Title: TGGT1_408820 (NTPase), Toxoplasma gondii

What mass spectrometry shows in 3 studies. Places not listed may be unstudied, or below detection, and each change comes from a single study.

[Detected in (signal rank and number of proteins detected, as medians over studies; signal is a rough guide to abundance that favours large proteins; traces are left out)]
tachyzoites; no. 760 of 5300 (1 study)
cultured cells; no. 680 of 2600 (1 study)

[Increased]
Toxoplasma gondii infection vs uninfected [cultured human cells]: quantified only in infected (n=6)
iron depletion (deferoxamine) vs control [Toxoplasma gondii GT1 tachyzoites purified from infected human foreskin fibroblast cultures]: 1.6-fold (n=3)